## Liver lipids of cynomolgus macaques with spontaneous type 2 diabetes versus healthy controls

Some cynomolgus macaques develop type 2 diabetes spontaneously with age while eating a normal diet. This makes them a model close to the human disease. Livers from such diabetic males, about 18 years old and on chow, were compared with livers from healthy chow-fed males of similar age, using targeted LC-MS/MS lipid measurement in negative ion mode.

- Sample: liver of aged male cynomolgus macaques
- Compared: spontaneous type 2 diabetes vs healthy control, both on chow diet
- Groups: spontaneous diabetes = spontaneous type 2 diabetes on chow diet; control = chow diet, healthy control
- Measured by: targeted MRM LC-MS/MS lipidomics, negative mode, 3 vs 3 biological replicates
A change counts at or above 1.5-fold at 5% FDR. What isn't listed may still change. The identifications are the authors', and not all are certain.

Of 125 compounds compared, 4 were higher and 6 lower in “spontaneous diabetes” than in “control”.

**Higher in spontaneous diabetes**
Metabolite	Fold change
FA 16:2	3.6×
PS 18:1_20:4	2.3×
PE 18:1/20:4	2.3×
LPE 0:0/18:1	1.9×

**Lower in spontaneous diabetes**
Name	Fold change
PE 16:1/16:0	5×
PI 16:0_16:0	3.9×
PC 16:1_18:0	2.8×
PC 16:0/14:0	2.7×
PE 16:0/20:3	2×
FA 14:0	1.8×

Several lipids with saturated chains are lower in the diabetic livers, including PE 16:1/16:0, PI 16:0_16:0 and PC 16:0/14:0. Arachidonate-containing PE 18:1/20:4 and PS 18:1_20:4 are higher. Because the disease arose spontaneously in a few animals, part of the difference may reflect individual variation.